Disaccharide

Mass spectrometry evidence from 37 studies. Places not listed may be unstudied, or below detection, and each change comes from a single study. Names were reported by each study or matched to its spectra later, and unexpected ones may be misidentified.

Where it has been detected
blood plasma (Homo sapiens) [3 studies]
CD8 T cells (Mus musculus) [3 studies]
skeletal muscle (Mus musculus) [2 studies]
whole animal (Aphaenogaster picea) [1 study]
uterine fluid (Bos taurus) [1 study]
skeletal muscle (Bos taurus) [1 study]
biceps femoris muscle (Canis lupus familiaris) [1 study]
long digital extensor muscle (Canis lupus familiaris) [1 study]
blood serum (Canis lupus familiaris) [1 study]
protonema (Ceratodon purpureus) [1 study]
root (Cynodon transvaalensis with Belonolaimus longicaudatus) [1 study]
whole larva (Danio rerio) [1 study]
larva (Danio rerio) [1 study]
blood serum (Homo sapiens) [1 study]
AML cell lines (Homo sapiens) [1 study]
HL-60 cells (Homo sapiens) [1 study]
HT-29 cells (Homo sapiens) [1 study]
breast milk (Homo sapiens) [1 study]
feces (Homo sapiens) [1 study]
intestinal lumen (Homo sapiens) [1 study]
stool (Homo sapiens) [1 study]
clear cell renal cell carcinoma (Homo sapiens) [1 study]
kidney (Homo sapiens) [1 study]
gastrocnemius muscle (Mus musculus) [1 study]
heart (Mus musculus) [1 study]
heart left ventricle (Mus musculus) [1 study]
liver (Mus musculus) [1 study]
blood serum (Mus musculus) [1 study]
cecal contents (Mus musculus) [1 study]
cecal contents (Mus musculus with Clostridium sporogenes) [1 study]
cecal contents (Mus musculus with Anaerostipes sp.) [1 study]
cecal contents (Mus musculus with Citrobacter portucalensis) [1 study]
feces (Mus musculus) [1 study]
feces (Mus musculus with Clostridium sporogenes) [1 study]
feces (Mus musculus with Anaerostipes sp.) [1 study]
feces (Mus musculus with Citrobacter portucalensis) [1 study]
blood serum (Mus musculus with Anaerostipes sp.) [1 study]
blood serum (Mus musculus with Citrobacter portucalensis) [1 study]
urine (Mus musculus with Citrobacter portucalensis) [1 study]
mesenchymal stem cells (Mus musculus) [1 study]
heart (Rattus norvegicus) [1 study]
brain (Rattus norvegicus) [1 study]
liver (Rattus norvegicus) [1 study]
blood plasma (Rattus norvegicus) [1 study]
cultured cells (Saccharomyces cerevisiae) [1 study]
skeletal muscle (Sus scrofa) [1 study]
flag leaf (Triticum aestivum) [1 study]
endosperm (Zea mays) [1 study]
kernel (Zea mays) [1 study]
stromatolite mat (microbial community) [1 study]
dental plaque (microbial community with Homo sapiens) [1 study]
small intestine lumen (microbial community with Homo sapiens) [1 study]
stool (microbial community with Homo sapiens) [1 study]

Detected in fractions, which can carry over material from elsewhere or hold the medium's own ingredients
HL-1 cells, culture medium (Mus musculus) [2 studies]
breast milk, fat fraction (Homo sapiens) [1 study]
breast milk, skim fraction (Homo sapiens) [1 study]
C2C12 myotubes, culture medium (Mus musculus) [1 study]
mesenchymal stem cells, cytosol (Mus musculus) [1 study]
mesenchymal stem cells, mitochondria (Mus musculus) [1 study]

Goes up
serum of pet dogs | diabetic vs healthy, both fasted | 5.1× (n=9)
cytosolic fraction of mouse bone marrow mesenchymal stem cells, cultured | hypoxia vs normoxia | 3.7× (n=4)
mitochondrial fraction of mouse bone marrow mesenchymal stem cells, cultured | hypoxia vs normoxia | 2× (n=4)

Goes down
cecal contents of adult male Swiss Webster mice | five-member bacterial community vs germ-free | 2.7× (n=9)
cecal contents of adult male Swiss Webster mice | six-member bacterial community vs germ-free | 3.3× (n=9)
cecal contents of adult male Swiss Webster mice | conventional microbiota vs germ-free | 810× (n=3)
cecal contents of adult male Swiss Webster mice | Bacteroides thetaiotaomicron mono-colonization vs germ-free | 33× (n=4)
stool of healthy adult volunteers | exclusive enteral nutrition diet vs omnivore diet | 2× (n=10)
feces of adult male Swiss Webster mice | six-member bacterial community vs germ-free | 4.9× (n=3)
feces of adult male Swiss Webster mice | conventional microbiota vs germ-free | 970× (n=3)
feces of adult male Swiss Webster mice | Bacteroides thetaiotaomicron mono-colonization vs germ-free | 62× (n=4)
feces of adult male Swiss Webster mice | Citrobacter portucalensis mono-colonization vs germ-free | 4.3× (n=8)
heart tissue of 1-year-old rats | human amylin transgenic (HIP) vs wild type | 2× (n=8)
whole 7-day-old zebrafish larvae | ndufs2-/- vs wild type | 2.3× (n=3)
liver of 1-year-old rats | human amylin transgenic (HIP) vs wild type | 9.7× (n=10)